## Mus musculus Igdcc3 (Immunoglobulin superfamily DCC subclass member 3)

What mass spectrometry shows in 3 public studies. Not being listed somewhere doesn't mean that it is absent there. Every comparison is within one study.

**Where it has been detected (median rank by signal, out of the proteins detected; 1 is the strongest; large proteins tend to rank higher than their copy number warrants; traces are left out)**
* amniotic fluid [#220 of 530 (1 study)]
* neural progenitor cells [#3100 of 6300 (1 study)]
* head [#3700 of 5800 (1 study)]

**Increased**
* 96 h vs 0 h [mouse embryonic stem cell-derived gastruloids]: quantified only in 96 h (n=3)
* 120 h vs 0 h [mouse embryonic stem cell-derived gastruloids]: quantified only in 120 h (n=3)